## Proteome of Synechocystis sp. PCC 6803 suspension cultures one day after transfer to fresh medium [1-300 of 3001]

Synechocystis sp. PCC 6803 is a unicellular freshwater cyanobacterium widely used as a model for oxygenic photosynthesis. Cells were harvested, resuspended in fresh BG-11 medium and grown as a liquid suspension at 30 °C under continuous white light with 3% CO2. They were sampled one day later as the reference for cells immobilized in calcium-alginate hydrogel films.

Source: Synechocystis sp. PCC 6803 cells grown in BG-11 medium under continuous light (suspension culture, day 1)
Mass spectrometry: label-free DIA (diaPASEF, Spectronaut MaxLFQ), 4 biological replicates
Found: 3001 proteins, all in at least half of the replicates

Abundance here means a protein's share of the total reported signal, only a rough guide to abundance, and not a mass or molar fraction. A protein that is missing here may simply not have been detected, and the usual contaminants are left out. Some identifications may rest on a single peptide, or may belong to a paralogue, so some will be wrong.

cbbL (Ribulose bisphosphate carboxylase large chain) — 0.91%
cpcC1 (Phycobilisome 32.1 kDa linker polypeptide, phycocyanin-associated, rod 1) — 0.91%
apcA (Allophycocyanin alpha chain) — 0.87%
apcB (Allophycocyanin beta chain) — 0.76%
cpcB (C-phycocyanin beta subunit) — 0.76%
cpcC2 (Phycobilisome 32.1 kDa linker polypeptide, phycocyanin-associated, rod 2) — 0.71%
atpA (ATP synthase subunit alpha) — 0.67%
apcE (Phycobiliprotein ApcE) — 0.64%
gap2 (Glyceraldehyde-3-phosphate dehydrogenase 2) — 0.63%
cpcG (Phycobilisome rod-core linker polypeptide CpcG) — 0.61%
atpD (ATP synthase subunit beta) — 0.61%
psaB (Photosystem I P700 chlorophyll a apoprotein A2) — 0.58%
groEL1 (Chaperonin GroEL 1) — 0.58%
psaE (Photosystem I reaction center subunit IV) — 0.56%
tuf (Elongation factor Tu) — 0.56%
cpcA (C-phycocyanin alpha subunit) — 0.55%
psaD (Photosystem I reaction center subunit II) — 0.55%
futA2 (Iron uptake protein A2) — 0.54%
rplL (Large ribosomal subunit protein bL12) — 0.54%
apcF (Allophycocyanin subunit beta-18) — 0.54%
psbV (Photosystem II extrinsic protein V) — 0.54%
psbC (Photosystem II CP43 reaction center protein) — 0.52%
glnB (Nitrogen regulatory protein P-II) — 0.51%
psaA (Photosystem I P700 chlorophyll a apoprotein A1) — 0.49%
psaC (Photosystem I iron-sulfur center) — 0.48%
slr2094 (D-fructose 1,6-bisphosphatase class 2/sedoheptulose 1,7-bisphosphatase) — 0.47%
isiB (Flavodoxin) — 0.46%
groEL2 (Chaperonin GroEL 2) — 0.46%
cbbS (Ribulose bisphosphate carboxylase small subunit) — 0.46%
psbA2 (Photosystem II protein D1 2) — 0.44%
psbB (Photosystem II CP47 reaction center protein) — 0.44%
cpcD (Phycobilisome 8.9 kDa linker polypeptide, phycocyanin-associated, rod) — 0.43%
psaF (Photosystem I reaction center subunit III) — 0.43%
psbU (Photosystem II extrinsic protein U) — 0.43%
sll1130 (Sll1130 protein) — 0.42%
pgk (Phosphoglycerate kinase) — 0.42%
sll1873 (Sll1873 protein) — 0.41%
groES (Co-chaperonin GroES) — 0.41%
ppa (Inorganic pyrophosphatase) — 0.4%
eno (Enolase) — 0.4%
hup (DNA-binding protein HU) — 0.4%
tktA (Transketolase) — 0.39%
slr1198 (Rehydrin) — 0.39%
trxA (Thioredoxin) — 0.38%
psbD (Photosystem II D2 protein) — 0.37%
ilvC (Ketol-acid reductoisomerase (NADP(+))) — 0.37%
dnaK2 (Chaperone protein DnaK2) — 0.37%
glnA (Glutamine synthetase) — 0.37%
psaL (Photosystem I reaction center subunit XI) — 0.36%
rps1A (Small ribosomal subunit protein bS1A) — 0.33%
sll1621 (Peroxiredoxin sll1621) — 0.33%
slr1963 (Orange carotenoid-binding protein) — 0.33%
rpsI (Small ribosomal subunit protein uS9) — 0.33%
petH (Ferredoxin--NADP reductase) — 0.32%
slr0483 (Slr0483 protein) — 0.31%
ccmM (Carboxysome assembly protein CcmM) — 0.3%
gnd (6-phosphogluconate dehydrogenase, decarboxylating) — 0.3%
apcD (Allophycocyanin subunit alpha-B) — 0.3%
tsf (Elongation factor Ts) — 0.3%
slr1852 (Slr1852 protein) — 0.3%
lexA (Transcription regulator LexA) — 0.29%
rplM (Large ribosomal subunit protein uL13) — 0.28%
petE (Plastocyanin) — 0.28%
ccmK2 (Carboxysome shell protein CcmK2) — 0.27%
hemL (Glutamate-1-semialdehyde 2,1-aminomutase) — 0.27%
psbQ (CyanoQ) — 0.27%
fbaA (Fructose-bisphosphate aldolase class 2) — 0.27%
rpoA (DNA-directed RNA polymerase subunit alpha) — 0.26%
apcC (Phycobilisome 7.8 kDa linker polypeptide, allophycocyanin-associated, core) — 0.26%
hofG (General secretion pathway protein G) — 0.26%
rplI (Large ribosomal subunit protein bL9) — 0.26%
serA (D-3-phosphoglycerate dehydrogenase) — 0.26%
rplA (Large ribosomal subunit protein uL1) — 0.26%
sll0872 (Sll0872 protein) — 0.26%
sll1549 (Sll1549 protein) — 0.25%
adk1 (Adenylate kinase 1) — 0.25%
mrgA (Protein MrgA) — 0.25%
hpf (Ribosome hibernation promotion factor) — 0.25%
slr0924 (Slr0924 protein) — 0.25%
psb27 (Photosystem II lipoprotein Psb27) — 0.24%
ssl3364 (Ssl3364 protein) — 0.24%
ytfC (Peptidyl-prolyl cis-trans isomerase) — 0.24%
psbO (Photosystem II extrinsic protein O) — 0.24%
prk (Phosphoribulokinase) — 0.24%
atpF (ATP synthase subunit b) — 0.24%
rplB (Large ribosomal subunit protein uL2) — 0.23%
grpE (Protein GrpE) — 0.23%
psbE (Cytochrome b559 subunit alpha) — 0.23%
petB (Cytochrome b6) — 0.23%
rpsD (Small ribosomal subunit protein uS4) — 0.23%
hemF (Oxygen-dependent coproporphyrinogen-III oxidase) — 0.22%
sll1762 (Sll1762 protein) — 0.22%
rpmC (Large ribosomal subunit protein uL29) — 0.22%
atpF2 (ATP synthase subunit b') — 0.22%
fusA (Elongation factor G 1) — 0.22%
rplC (Large ribosomal subunit protein uL3) — 0.22%
rplU (Large ribosomal subunit protein bL21) — 0.22%
sll0359 (Sll0359 protein) — 0.21%
sll0408 (Putative thylakoid lumen peptidyl-prolyl cis-trans isomerase sll0408) — 0.21%
slr0244 (Slr0244 protein) — 0.21%
cpcL (Photosystem I-associated linker protein CpcL) — 0.21%
sll0576 (HrEpiB) — 0.21%
slr1251 (Peptidyl-prolyl cis-trans isomerase slr1251) — 0.21%
sqdB (Sulfolipid biosynthesis protein SqdB) — 0.21%
ccmK1 (Carboxysome shell protein CcmK1) — 0.21%
slr1854 (Slr1854 protein) — 0.2%
atpG (ATP synthase gamma chain) — 0.2%
rpsB (Small ribosomal subunit protein uS2) — 0.2%
petA (Cytochrome f) — 0.2%
rpsK (Small ribosomal subunit protein uS11) — 0.2%
tig (Trigger factor) — 0.2%
slr1855 (Slr1855 protein) — 0.19%
sll1559 (Soluble hydrogenase 42 kD subunit) — 0.19%
rplR (Large ribosomal subunit protein uL18) — 0.19%
sll1830 (Sll1830 protein) — 0.19%
pnp (Polyribonucleotide nucleotidyltransferase) — 0.19%
pdhA (Pyruvate dehydrogenase E1 component subunit alpha) — 0.19%
rpsC (Small ribosomal subunit protein uS3) — 0.19%
vipp1 (Membrane-associated protein Vipp1) — 0.18%
rpsJ (Small ribosomal subunit protein uS10) — 0.18%
ssl2874 (Putative regulatory protein ssl2874) — 0.18%
rpoC1 (DNA-directed RNA polymerase subunit gamma) — 0.18%
ahcY (Adenosylhomocysteinase) — 0.18%
slr1859 (Anti-sigma factor antagonist) — 0.18%
sll1785 (Sll1785 protein) — 0.18%
rpsE (Small ribosomal subunit protein uS5) — 0.18%
rpsU (Small ribosomal subunit protein bS21) — 0.17%
slr0552 (Slr0552 protein) — 0.17%
glgC (Glucose-1-phosphate adenylyltransferase) — 0.17%
guaB (IMP dehydrogenase subunit) — 0.17%
frr (Ribosome-recycling factor) — 0.17%
clpP1 (ATP-dependent Clp protease proteolytic subunit 1) — 0.17%
rplK (Large ribosomal subunit protein uL11) — 0.17%
rplO (Large ribosomal subunit protein uL15) — 0.16%
hemC (Porphobilinogen deaminase) — 0.16%
slr1847 (Nucleoid-associated protein slr1847) — 0.16%
slr1841 (Slr1841 protein) — 0.16%
odhB (Dihydrolipoamide acetyltransferase component of pyruvate dehydrogenase complex) — 0.16%
ftsH2 (ATP-dependent zinc metalloprotease FtsH 2) — 0.16%
rpmA (Large ribosomal subunit protein bL27) — 0.16%
metK (S-adenosylmethionine synthase) — 0.16%
sll0185 (Sll0185 protein) — 0.16%
ssl1046 (Ssl1046 protein) — 0.16%
moeB (Probable adenylyltransferase/sulfurtransferase MoeZ) — 0.15%
rpoB (DNA-directed RNA polymerase subunit beta) — 0.15%
pdhB (Pyruvate dehydrogenase E1 beta subunit) — 0.15%
acpP (Acyl carrier protein) — 0.15%
sll1665 (Sll1665 protein) — 0.15%
rplE (Large ribosomal subunit protein uL5) — 0.15%
rpsT (Small ribosomal subunit protein bS20) — 0.15%
slr1619 (Slr1619 protein) — 0.15%
isiA (Iron stress-induced chlorophyll-binding protein) — 0.15%
rpsG (Small ribosomal subunit protein uS7) — 0.15%
ssr2998 (Ssr2998 protein) — 0.15%
argC (N-acetyl-gamma-glutamyl-phosphate reductase) — 0.15%
tal (Transaldolase) — 0.15%
dapL (LL-diaminopimelate aminotransferase) — 0.15%
natB (Periplasmic binding protein of ABC transporter for natural amino acids) — 0.14%
ndhH (NAD(P)H-quinone oxidoreductase subunit H) — 0.14%
slr1128 (Uncharacterized protein slr1128) — 0.14%
rplP (Large ribosomal subunit protein uL16) — 0.14%
clpC (ATP-dependent Clp protease regulatory subunit) — 0.14%
atpH (ATP synthase subunit delta) — 0.14%
glgP (Alpha-1,4 glucan phosphorylase) — 0.14%
hemE (Uroporphyrinogen decarboxylase) — 0.14%
sll0822 (Sll0822 protein) — 0.14%
pgm (Phosphoglucomutase) — 0.14%
rpiA (Ribose-5-phosphate isomerase A) — 0.14%
drgA (Protein DrgA) — 0.14%
rpsH (Small ribosomal subunit protein uS8) — 0.14%
rpsS (Small ribosomal subunit protein uS19) — 0.14%
folE (GTP cyclohydrolase 1) — 0.13%
rpoC2 (DNA-directed RNA polymerase subunit beta') — 0.13%
ilvE (Probable branched-chain-amino-acid aminotransferase) — 0.13%
sll1784 (Sll1784 protein) — 0.13%
slr0947 (Probable transcriptional regulator ycf27) — 0.13%
ssr1528 (Ssr1528 protein) — 0.13%
futA1 (Iron uptake protein A1) — 0.13%
rplJ (Large ribosomal subunit protein uL10) — 0.13%
carB (Carbamoyl phosphate synthase large chain) — 0.13%
htpG (Heat shock protein) — 0.13%
glgB (1,4-alpha-glucan branching enzyme GlgB) — 0.13%
nirA (Ferredoxin--nitrite reductase) — 0.13%
sll1306 (Sll1306 protein) — 0.13%
ftsZ (Cell division protein FtsZ) — 0.13%
ssr1600 (Ssr1600 protein) — 0.13%
hemB (Delta-aminolevulinic acid dehydratase) — 0.13%
clpR (Putative ATP-dependent Clp protease proteolytic subunit-like) — 0.13%
katG (Catalase-peroxidase) — 0.13%
amiC (Negative aliphatic amidase regulator) — 0.12%
efp (Elongation factor P) — 0.12%
ssl0242 (Ssl0242 protein) — 0.12%
zwf (Glucose-6-phosphate 1-dehydrogenase) — 0.12%
slr0476 (Slr0476 protein) — 0.12%
psb28 (Photosystem II reaction center Psb28 protein) — 0.12%
slr1853 (Slr1853 protein) — 0.12%
rps1b (Small ribosomal subunit protein bS1B) — 0.12%
rpmG (Large ribosomal subunit protein bL33) — 0.12%
gatA (Glutamyl-tRNA(Gln) amidotransferase subunit A) — 0.12%
sat (Sulfate adenylyltransferase) — 0.12%
petC2 (Cytochrome b6-f complex iron-sulfur subunit 2) — 0.12%
por (Light-dependent protochlorophyllide reductase) — 0.12%
sll0227 (Probable peptidyl-prolyl cis-trans isomerase sll0227) — 0.12%
infB (Translation initiation factor IF-2) — 0.12%
glnN (Glutamate--ammonia ligase) — 0.12%
rpsM (Small ribosomal subunit protein uS13) — 0.12%
sll0381 (Sll0381 protein) — 0.12%
prc (Carboxyl-terminal-processing protease) — 0.11%
ilvD (Dihydroxy-acid dehydratase) — 0.11%
nusG (Transcription termination/antitermination protein NusG) — 0.11%
sll0173 (Virginiamycin B lyase) — 0.11%
slr1160 (Slr1160 protein) — 0.11%
pilM (Membrane protein) — 0.11%
bfrA (Bacterial ferritin) — 0.11%
sll1783 (Uncharacterized protein sll1783) — 0.11%
sll0180 (Sll0180 protein) — 0.11%
slr1506 (Slr1506 protein) — 0.11%
pgi (Glucose-6-phosphate isomerase) — 0.11%
rplW (Large ribosomal subunit protein uL23) — 0.11%
slr1220 (Slr1220 protein) — 0.11%
icd (Isocitrate dehydrogenase [NADP]) — 0.11%
ssl0467 (Ssl0467 protein) — 0.11%
pbsA1 (Heme oxygenase 1) — 0.11%
sll0529 (Sll0529 protein) — 0.11%
lpdA (Dihydrolipoyl dehydrogenase) — 0.11%
pilT (Twitching motility protein) — 0.11%
sll1663 (Sll1663 protein) — 0.11%
cysC (Probable adenylyl-sulfate kinase) — 0.11%
bfrB (Bacterioferritin BfrB) — 0.11%
sodB (Superoxide dismutase [Fe]) — 0.11%
dapF (Diaminopimelate epimerase) — 0.11%
slr0049 (Carboxyaminopropylagmatine dehydrogenase) — 0.1%
purH (Bifunctional purine biosynthesis protein PurH) — 0.1%
gltS (Ferredoxin-dependent glutamate synthase 2) — 0.1%
slr1161 (Slr1161 protein) — 0.1%
purB (Adenylosuccinate lyase) — 0.1%
argG (Argininosuccinate synthase) — 0.1%
acsF1 (Magnesium-protoporphyrin IX monomethyl ester [oxidative] cyclase 1) — 0.1%
ftsH3 (ATP-dependent zinc metalloprotease FtsH 3) — 0.1%
psbF (Cytochrome b559 subunit beta) — 0.1%
slr0769 (Slr0769 protein) — 0.1%
rplF (Large ribosomal subunit protein uL6) — 0.1%
slr0006 (L-threonylcarbamoyladenylate synthase) — 0.1%
clpB2 (Chaperone protein ClpB 2) — 0.1%
murE (UDP-N-acetylmuramoyl-L-alanyl-D-glutamate--2,6-diaminopimelate ligase) — 0.1%
purA (Adenylosuccinate synthetase) — 0.099%
ndk (Nucleoside diphosphate kinase) — 0.099%
sll0518 (Sll0518 protein) — 0.099%
sll1106 (Sll1106 protein) — 0.099%
acnB (Aconitate hydratase B) — 0.099%
psaJ (Photosystem I reaction center subunit IX) — 0.099%
tpiA (Triosephosphate isomerase) — 0.098%
chlP (Geranylgeranyl diphosphate reductase) — 0.097%
recA (Protein RecA) — 0.097%
amiA (N-acetylmuramoyl-L-alanine amidase) — 0.097%
slr0193 (RNA-binding protein) — 0.096%
slr0606 (Slr0606 protein) — 0.096%
pheT (Phenylalanine--tRNA ligase beta subunit) — 0.095%
rplN (Large ribosomal subunit protein uL14) — 0.095%
asd (Aspartate-semialdehyde dehydrogenase) — 0.095%
ssl0352 (Ssl0352 protein) — 0.094%
ccmK4 (Carboxysome shell protein CcmK4) — 0.094%
slr0848 (Slr0848 protein) — 0.092%
clpP3 (Probable ATP-dependent Clp protease proteolytic subunit 3) — 0.091%
glgA2 (Probable glycogen synthase 2) — 0.091%
slr0923 (Probable small ribosomal subunit protein cS23) — 0.09%
slr1609 (Long-chain-fatty-acid CoA ligase) — 0.089%
fcl (GDP-L-fucose synthase) — 0.089%
gatB (Aspartyl/glutamyl-tRNA(Asn/Gln) amidotransferase subunit B) — 0.088%
prs (Ribose-phosphate pyrophosphokinase) — 0.088%
gap1 (Glyceraldehyde-3-phosphate dehydrogenase 1) — 0.088%
rplT (Large ribosomal subunit protein bL20) — 0.087%
rplX (Large ribosomal subunit protein uL24) — 0.087%
atpC (ATP synthase epsilon chain) — 0.087%
argZ (Bifunctional arginine dihydrolase/ornithine cyclodeaminase ArgZ) — 0.087%
rpsN (Small ribosomal subunit protein uS14) — 0.087%
pyk2 (Pyruvate kinase 2) — 0.087%
sll0051 (Sll0051 protein) — 0.087%
rpsP (Small ribosomal subunit protein bS16) — 0.087%
sll1774 (Sll1774 protein) — 0.087%
gltB (Ferredoxin-dependent glutamate synthase 1) — 0.087%
ndhJ (NAD(P)H-quinone oxidoreductase subunit J) — 0.087%
pepA (Probable cytosol aminopeptidase) — 0.086%
slr0443 (Slr0443 protein) — 0.086%
rpsL (Small ribosomal subunit protein uS12) — 0.086%
purC (Phosphoribosylaminoimidazole-succinocarboxamide synthase) — 0.085%
ndhI (NAD(P)H-quinone oxidoreductase subunit I) — 0.084%
sll1835 (Sll1835 protein) — 0.084%
gst1 (Glutathione S-transferase) — 0.084%
gshB (Glutathione synthetase) — 0.083%
dnaK1 (Chaperone protein dnaK1) — 0.083%
degT (Pleiotropic regulatory protein) — 0.083%
rnj (Ribonuclease J) — 0.083%
sll1298 (Putative carboxymethylenebutenolidase) — 0.083%
ssl2781 (Ssl2781 protein) — 0.083%
fabG (3-oxoacyl-[acyl-carrier-protein] reductase) — 0.082%
pgl (6-phosphogluconolactonase) — 0.082%
rpsQ (Small ribosomal subunit protein uS17) — 0.082%
sll1526 (Uncharacterized protein sll1526) — 0.082%
nrtC (Nitrate import ATP-binding protein NrtC) — 0.081%

The most abundant proteins belong to the phycobilisome light-harvesting antenna (allophycocyanin, phycocyanin and their linker polypeptides), together with RuBisCO, ATP synthase and the photosystem I core, as expected for a cyanobacterium growing photosynthetically. Flavodoxin IsiB and the iron uptake protein FutA2 rank high, and both are usually induced when iron is limiting.